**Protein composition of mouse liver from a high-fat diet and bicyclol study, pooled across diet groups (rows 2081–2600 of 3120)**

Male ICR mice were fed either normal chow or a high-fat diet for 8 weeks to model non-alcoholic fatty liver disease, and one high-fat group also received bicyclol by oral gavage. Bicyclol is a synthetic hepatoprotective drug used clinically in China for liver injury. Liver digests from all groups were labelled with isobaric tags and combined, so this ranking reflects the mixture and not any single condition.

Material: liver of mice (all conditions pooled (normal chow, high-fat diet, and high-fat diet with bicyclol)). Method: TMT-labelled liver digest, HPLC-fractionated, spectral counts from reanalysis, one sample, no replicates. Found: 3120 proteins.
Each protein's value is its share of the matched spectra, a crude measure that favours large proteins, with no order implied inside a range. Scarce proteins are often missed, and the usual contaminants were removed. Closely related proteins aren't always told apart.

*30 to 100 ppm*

| gene | accession |
| --- | --- |
| Aars2 | Q14CH7 |
| Abca8b | Q8K440 |
| Abcc6 | Q9R1S7 |
| Abhd11 | Q8K4F5 |
| Abhd3 | Q91ZH7 |
| Abi1 | Q8CBW3 |
| Ablim1 | Q8K4G5 |
| Adck5 | Q80V03 |
| Afm | O89020 |
| Agfg2 | Q80WC7 |
| Akr1e2 | Q9DCT1 |
| Akt2 | Q60823 |
| Alg5 | Q9DB25 |
| Amfr | Q9R049 |
| Ampd2 | Q9DBT5 |
| Ap1s1 | P61967 |
| Ap3b1 | Q9Z1T1 |
| Arfgef2 | A2A5R2 |
| Arhgap35 | Q91YM2 |
| Armt1 | A6H630 |
| Arpc1a | Q9R0Q6 |
| Arpc3 | Q9JM76 |
| Arsb | P50429 |
| Atad1 | Q9D5T0 |
| Atg3 | Q9CPX6 |
| Atp6v0a1 | Q9Z1G4 |
| Atp6v1c1 | Q9Z1G3 |
| Aup1 | P70295 |
| Bgn | P28653 |
| Bsdc1 | Q80Y55 |
| Bst2 | Q8R2Q8 |
| C1rl | Q3UZ09 |
| Camk2a | P11798 |
| Carhsp1 | Q9CR86 |
| Ccar2 | Q8VDP4 |
| Ccdc93 | Q7TQK5 |
| Cd81 | P35762 |
| Cd82 | P40237 |
| Cfdp1 | O88271 |
| Chtop | Q9CY57 |
| Cisd2 | Q9CQB5 |
| Commd6 | Q3V4B5 |
| Cops2 | P61202 |
| Cops3 | O88543 |
| Cops5 | O35864 |
| Cops6 | O88545 |
| Cpq | Q9WVJ3 |
| Cr1l | Q64735 |
| Csk | P41241 |
| Csrp1 | P97315 |
| Csrp2 | P97314 |
| Cstf2 | Q8BIQ5 |
| Ctsa | P16675 |
| Cul5 | Q9D5V5 |
| Cyp20a1 | Q8BKE6 |
| Cyp2c39 | P56656 |
| Cyp4a10 | O88833 |
| Cyp7a1 | Q64505 |
| Dab2 | P98078 |
| Dad1 | P61804 |
| Dag1 | Q62165 |
| Dcaf8 | Q8N7N5 |
| Ddx39a | Q8VDW0 |
| Dera | Q91YP3 |
| Dhrs7b | Q99J47 |
| Dnajb1 | Q9QYJ3 |
| Dnajb4 | Q9D832 |
| Dync1li1 | Q8R1Q8 |
| Dync1li2 | Q6PDL0 |
| Dynll1 | P63168 |
| Eno2 | P17183 |
| Ero1a | Q8R180 |
| Ero1b | Q8R2E9 |
| Esyt1 | Q3U7R1 |
| Etnk2 | A7MCT6 |
| Evi5 | P97366 |
| F10 | O88947 |
| Faf1 | P54731 |
| Faf2 | Q3TDN2 |
| Fam83h | Q148V8 |
| Fam98a | Q3TJZ6 |
| Fam98b | Q80VD1 |
| Fbxo3 | Q9DC63 |
| Fcer1g | P20491 |
| Galk2 | Q68FH4 |
| Galt | Q03249 |
| Gatb | Q99JT1 |
| Gatd1 | Q8BFQ8 |
| Gbp2 | Q9Z0E6 |
| Gch1 | Q05915 |
| Gchfr | P99025 |
| Get3 | O54984 |
| Gfm2 | Q8R2Q4 |
| Ggct | Q9D7X8 |
| Gm2a | Q60648 |
| Gmfb | Q9CQI3 |
| Gnai3 | Q9DC51 |
| Golga5 | Q9QYE6 |
| Golph3 | Q9CRA5 |
| Gripap1 | Q8VD04 |
| Gtpbp1 | O08582 |
| Hbs1l | Q69ZS7 |
| Hcfc1 | Q61191 |
| Hddc3 | Q9D114 |
| Hdhd5 | Q91WM2 |
| Hgfac | Q9R098 |
| Hgs | Q99LI8 |
| Hsd3b7 | Q9EQC1 |
| Iba57 | Q8CAK1 |
| Ifit1 | Q64282 |
| Igfbp2 | P47877 |
| Insr | P15208 |
| Ipo5 | Q8BKC5 |
| Ist1 | Q9CX00 |
| Itga5 | P11688 |
| Kctd12 | Q6WVG3 |
| Kgd4 | Q9CQX8 |
| Kif1b | Q60575 |
| Kif21a | Q9QXL2 |
| Klkb1 | P26262 |
| Ktn1 | Q61595 |
| Lad1 | P57016 |
| Lamb2 | Q61292 |
| Lamp2 | P17047 |
| Lias | Q99M04 |
| Lrba | Q9ESE1 |
| Lrrc40 | Q9CRC8 |
| Luc7l3 | Q5SUF2 |
| Man1a1 | P45700 |
| Map2k1 | P31938 |
| Mbnl1 | Q9JKP5 |
| Memo1 | Q91VH6 |
| Mesd | Q9ERE7 |
| Mmaa | Q8C7H1 |
| Mocs3 | A2BDX3 |
| Mpp1 | P70290 |
| Mri1 | Q9CQT1 |
| Mrpl11 | Q9CQF0 |
| Mrpl19 | Q9D338 |
| Mrpl24 | Q9CQ06 |
| Mrps18b | Q99N84 |
| Mrps30 | Q9D0G0 |
| Mrps34 | Q9JIK9 |
| Mrps5 | Q99N87 |
| Mrps9 | Q9D7N3 |
| Msrb2 | Q78J03 |
| Mtfr1l | Q9CWE0 |
| Mtif2 | Q91YJ5 |
| Mtus1 | Q5HZI1 |
| Myh7 | Q91Z83 |
| Myh8 | P13542 |
| Nags | Q8R4H7 |
| Nck1 | Q99M51 |
| Ngly1 | Q9JI78 |
| Nhsl3 | A2A7S8 |
| Nlrx1 | Q3TL44 |
| Nucks1 | Q80XU3 |
| Optn | Q8K3K8 |
| P03987 | P03987 |
| Palm | Q9Z0P4 |
| Pam16 | Q9CQV1 |
| Pdk2 | Q9JK42 |
| Pex6 | Q99LC9 |
| Pfdn6 | Q03958 |
| Phkg2 | Q9DB30 |
| Pitpna | P53810 |
| Plbd2 | Q3TCN2 |
| Pld3 | O35405 |
| Pml | Q60953 |
| Polr2b | Q8CFI7 |
| Polr2e | Q80UW8 |
| Ppm1f | Q8CGA0 |
| Ppm1g | Q61074 |
| Ppp2r5e | Q61151 |
| Ppp3ca | P63328 |
| Ppp6r1 | Q7TSI3 |
| Prp4k | Q61136 |
| Prrc2c | Q3TLH4 |
| Ptcd3 | Q14C51 |
| Pxn | Q8VI36 |
| Q9D7E4 | Q9D7E4 |
| Rab21 | P35282 |
| Rab8a | P55258 |
| Ralb | Q9JIW9 |
| Rbm17 | Q8JZX4 |
| Rbm39 | Q8VH51 |
| Rcc1 | Q8VE37 |
| Rdh16 | O54909 |
| Rnaset2a | C0HKG5 |
| Rpl35 | Q6ZWV7 |
| S100a13 | P97352 |
| Scamp1 | Q8K021 |
| Scrib | Q80U72 |
| Sdf2l1 | Q9ESP1 |
| Sdsl | Q8R238 |
| Sepsecs | Q6P6M7 |
| Sh3glb1 | Q9JK48 |
| Sh3glb2 | Q8R3V5 |
| Shroom1 | Q5SX79 |
| Sirt3 | Q8R104 |
| Slc2a9 | Q3T9X0 |
| Slc67a1 | Q78KK3 |
| Slc6a12 | P31651 |
| Slk | O54988 |
| Smarca5 | Q91ZW3 |
| Snf8 | Q9CZ28 |
| Snrnp40 | Q6PE01 |
| Snrpc | Q62241 |
| Snrpg | P62309 |
| Snx27 | Q3UHD6 |
| Snx3 | O70492 |
| Spryd4 | Q91WK1 |
| Stat5b | P42232 |
| Stt3b | Q3TDQ1 |
| Stxbp3 | Q60770 |
| Sun2 | Q8BJS4 |
| Supt16h | Q920B9 |
| Supt5h | O55201 |
| Svil | Q8K4L3 |
| Syap1 | Q9D5V6 |
| Tbc1d9b | Q5SVR0 |
| Tcof1 | O08784 |
| Tex2 | Q6ZPJ0 |
| Tln2 | Q71LX4 |
| Tm7sf2 | Q71KT5 |
| Tmed5 | Q9CXE7 |
| Tmem135 | Q9CYV5 |
| Tmsb4x | P20065 |
| Tmx1 | Q8VBT0 |
| Tns2 | Q8CGB6 |
| Tomm34 | Q9CYG7 |
| Tpp1 | O89023 |
| Tppp | Q7TQD2 |
| Trabd | Q99JY4 |
| Trnt1 | Q8K1J6 |
| Tut7 | Q5BLK4 |
| Txndc12 | Q9CQU0 |
| Ube2k | P61087 |
| Ube4a | E9Q735 |
| Ugt3a1 | Q3UP75 |
| Uros | P51163 |
| Usp19 | Q3UJD6 |
| Vcpip1 | Q8CDG3 |
| Vps13c | Q8BX70 |
| Vps26b | Q8C0E2 |
| Wasf2 | Q8BH43 |
| Wdr43 | Q6ZQL4 |
| Xrcc6 | P23475 |
| Ybx3 | Q9JKB3 |
| Yme1l1 | O88967 |
| Zfand6 | Q9DCH6 |
| Zmpste24 | Q80W54 |

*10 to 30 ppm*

| gene name | accession |
| --- | --- |
| Abcb6 | Q9DC29 |
| Abcb8 | Q9CXJ4 |
| Acsm2 | Q8K0L3 |
| Add1 | Q9QYC0 |
| Ago2 | Q8CJG0 |
| Aif1 | O70200 |
| Aip | O08915 |
| Akap8 | Q9DBR0 |
| Ankrd17 | Q99NH0 |
| Ap3s1 | Q9DCR2 |
| Apoa5 | Q8C7G5 |
| Arhgdib | Q61599 |
| Arhgef7 | Q9ES28 |
| Arl6ip1 | Q9JKW0 |
| Ate1 | Q9Z2A5 |
| Atp6v1f | Q9D1K2 |
| B1ARW8 | B1ARW8 |
| B4gat1 | Q8BWP8 |
| Babam2 | Q8K3W0 |
| Baiap2 | Q8BKX1 |
| Bccip | Q9CWI3 |
| Bche | Q03311 |
| Bin2 | D3Z6Q9 |
| Bloc1s5 | Q8R015 |
| Brcc3 | P46737 |
| Brd3 | Q8K2F0 |
| Btf3 | Q64152 |
| Bud31 | Q6PGH1 |
| C2cd2 | E9Q3C1 |
| C4bpa | P08607 |
| C8g | Q8VCG4 |
| Ca8 | P28651 |
| Cab39l | Q9DB16 |
| Cadps | Q80TJ1 |
| Cavin2 | Q63918 |
| Cbx1 | P83917 |
| Ccar1 | Q8CH18 |
| Ccdc124 | Q9D8X2 |
| Ccdc25 | Q78PG9 |
| Ccdc90b | Q8C3X2 |
| Cd5l | Q9QWK4 |
| Cdh1 | P09803 |
| Ceacam1 | P31809 |
| Ceacam2 | Q925P2 |
| Cert1 | Q9EQG9 |
| Cisd3 | B1AR13 |
| Ckap4 | Q8BMK4 |
| Clcc1 | Q99LI2 |
| Cmtm4 | Q8CJ61 |
| Cnot10 | Q8BH15 |
| Cntn1 | P12960 |
| Cog4 | Q8R1U1 |
| Commd3 | Q63829 |
| Copz2 | Q9JHH9 |
| Coq3 | Q8BMS4 |
| Cpped1 | Q8BFS6 |
| Crkl | P47941 |
| Cryzl2 | Q3UNZ8 |
| Ctbs | Q8R242 |
| Ctsc | P97821 |
| Dctn5 | Q9QZB9 |
| Ddah2 | Q99LD8 |
| Dennd10 | Q9D8N2 |
| Dhrsx | Q8VBZ0 |
| Dhx29 | Q6PGC1 |
| Dhx30 | Q99PU8 |
| Dnajc19 | Q9CQV7 |
| Eef1e1 | Q9D1M4 |
| Eif2b2 | Q99LD9 |
| Eif3m | Q99JX4 |
| Elovl2 | Q9JLJ4 |
| Erlin1 | Q91X78 |
| Exoc1 | Q8R3S6 |
| Exoc4 | O35382 |
| Fabp7 | P51880 |
| Fam114a1 | Q9D281 |
| Fmo4 | Q8VHG0 |
| Fscn1 | Q61553 |
| G6pdx | Q00612 |
| Gadd45gip1 | Q9CR59 |
| Gap43 | P06837 |
| Gbp1 | Q01514 |
| Gga3 | Q8BMI3 |
| Ggt5 | Q9Z2A9 |
| Gigyf2 | Q6Y7W8 |
| Gltpd2 | Q8K0R6 |
| Golga1 | Q9CW79 |
| Golga2 | Q921M4 |
| Gopc | Q8BH60 |
| Gosr2 | O35166 |
| Gpcpd1 | Q8C0L9 |
| Gpld1 | O70362 |
| Grb14 | Q9JLM9 |
| Grcc10 | O35127 |
| Habp4 | Q9JKS5 |
| Hnrnpa0 | Q9CX86 |
| Hp1bp3 | Q3TEA8 |
| Hspb8 | Q9JK92 |
| Idh3g | P70404 |
| Ifi35 | Q9D8C4 |
| Igf2r | Q07113 |
| Igfbp4 | P47879 |
| Ik | Q9Z1M8 |
| Ilf2 | Q9CXY6 |
| Ilf3 | Q9Z1X4 |
| Isca2 | Q9DCB8 |
| Itsn1 | Q9Z0R4 |
| Khdrbs1 | Q60749 |
| Kpna1 | Q60960 |
| L3hypdh | Q9CXA2 |
| Lancl1 | O89112 |
| Lars2 | Q8VDC0 |
| Lgals1 | P16045 |
| Limd1 | Q9QXD8 |
| Lims1 | Q99JW4 |
| Lrrfip2 | Q91WK0 |
| Lsm6 | P62313 |
| Lss | Q8BLN5 |
| Ltf | P08071 |
| Lyrm4 | Q8K215 |
| Map1b | P14873 |
| Map2k3 | O09110 |
| Mapk3 | Q63844 |
| Mcu | Q3UMR5 |
| Mib1 | Q80SY4 |
| Micos13 | Q8R404 |
| Mlxipl | Q99MZ3 |
| Mpdz | Q8VBX6 |
| Mrpl28 | Q9D1B9 |
| Mrpl43 | Q99N89 |
| Mrpl45 | Q9D0Q7 |
| Mrps10 | Q80ZK0 |
| Mrps2 | Q924T2 |
| Mtor | Q9JLN9 |
| Mtrex | Q9CZU3 |
| Mtss1 | Q8R1S4 |
| Myef2 | Q8C854 |
| Naa50 | Q6PGB6 |
| Nat8f7 | E0CYR6 |
| Nceh1 | Q8BLF1 |
| Ncoa5 | Q91W39 |
| Ndrg3 | Q9QYF9 |
| Nectin2 | P32507 |
| Nemf | Q8CCP0 |
| Nfic | P70255 |
| Ngef | Q8CHT1 |
| Ngp | O08692 |
| Nhlrc2 | Q8BZW8 |
| Npc1 | O35604 |
| Nptn | P97300 |
| Nubpl | Q9CWD8 |
| Nudt2 | P56380 |
| Nufip2 | Q5F2E7 |
| Nup37 | Q9CWU9 |
| Nup54 | Q8BTS4 |
| Orm1 | Q60590 |
| Osbpl9 | A2A8Z1 |
| Otud4 | B2RRE7 |
| Oxnad1 | Q8VE38 |
| P06330 | P06330 |
| Paip1 | Q8VE62 |
| Pank2 | Q7M753 |
| Pard3 | Q99NH2 |
| Parp12 | Q8BZ20 |
| Pawr | Q925B0 |
| Pdia2 | D3Z6P0 |
| Pea15 | Q62048 |
| Pex26 | Q8BGI5 |
| Pex3 | Q9QXY9 |
| Pex39 | Q9D727 |
| Pfn2 | Q9JJV2 |
| Pgghg | Q8BP56 |
| Phykpl | Q8R1K4 |
| Pik3cb | Q8BTI9 |
| Pnkd | Q69ZP3 |
| Poldip3 | Q8BG81 |
| Ppfibp1 | Q8C8U0 |
| Ppfibp2 | O35711 |
| Ppil1 | Q9D0W5 |
| Ppip5k2 | Q6ZQB6 |
| Ppp1r10 | Q80W00 |
| Ppp1r12a | Q9DBR7 |
| Ppp1r9b | Q6R891 |
| Ppp4r3a | Q6P2K6 |
| Ppp6c | Q9CQR6 |
| Prkacb | P68181 |
| Prmt8 | Q6PAK3 |
| Prpf4 | Q9DAW6 |
| Prrc1 | Q3UPH1 |
| Ptbp3 | Q8BHD7 |
| Rabac1 | Q9Z0S9 |
| Rabggta | Q9JHK4 |
| Rala | P63321 |
| Rapgef4 | Q9EQZ6 |
| Rasip1 | Q3U0S6 |
| Rbm10 | Q99KG3 |
| Rcn2 | Q8BP92 |
| Rdh13 | Q8CEE7 |
| Rela | Q04207 |
| Rheb | Q921J2 |
| Rhog | P84096 |
| Rock1 | P70335 |
| Rprd1b | Q9CSU0 |
| Rps6ka1 | P18653 |
| S100a9 | P31725 |
| Sar1a | P36536 |
| Sarnp | Q9D1J3 |
| Sbf1 | Q6ZPE2 |
| Scrn3 | Q3TMH2 |
| Septin4 | P28661 |
| Serpind1 | P49182 |
| Sgk2 | Q9QZS5 |
| Sh3gl1 | Q62419 |
| Shfl | Q8CAK3 |
| Siglec1 | Q62230 |
| Skic8 | Q9ERF3 |
| Slc30a9 | Q5IRJ6 |
| Snca | O55042 |
| Snx4 | Q91YJ2 |
| Sod3 | O09164 |
| Spcs2 | Q9CYN2 |
| Srr | Q9QZX7 |
| Srsf5 | O35326 |
| Stab1 | Q8R4Y4 |
| Stat2 | Q9WVL2 |
| Stom | P54116 |
| Supv3l1 | Q80YD1 |
| Tbc1d8b | A3KGB4 |
| Tbcd | Q8BYA0 |
| Tex264 | E9Q137 |
| Timm10b | Q9WV96 |
| Timm21 | Q8CCM6 |
| Tinagl1 | Q99JR5 |
| Tm9sf1 | Q9DBU0 |
| Tmem11 | Q8BK08 |
| Tom1 | O88746 |
| Top2b | Q64511 |
| Tpd52 | Q62393 |
| Tpk1 | Q9R0M5 |
| Tpm2 | P58774 |
| Trafd1 | Q3UDK1 |
| Trim25 | Q61510 |
| Tubb3 | Q9ERD7 |
| Txndc15 | Q6P6J9 |
| Tysnd1 | Q9DBA6 |
| U2af2 | P26369 |
| U2surp | Q6NV83 |
| Uba3 | Q8C878 |
| Ube4b | Q9ES00 |
| Ubfd1 | Q78JW9 |
| Ubxn1 | Q922Y1 |
| Ufm1 | P61961 |
| Usp7 | Q6A4J8 |
| Vars2 | Q3U2A8 |
| Vav2 | Q60992 |
| Vps52 | Q8C754 |
| Wbp11 | Q923D5 |
| Xpo1 | Q6P5F9 |
| Ykt6 | Q9CQW1 |
| Zbtb8os | Q505B7 |
| Zc3h14 | Q8BJ05 |
| Zc3h4 | Q6ZPZ3 |
| Zdhhc5 | Q8VDZ4 |
| Znf207 | Q9JMD0 |
| Znf622 | Q91VY9 |
| Znfx1 | Q8R151 |
| Zpr1 | Q62384 |
| Zzef1 | Q5SSH7 |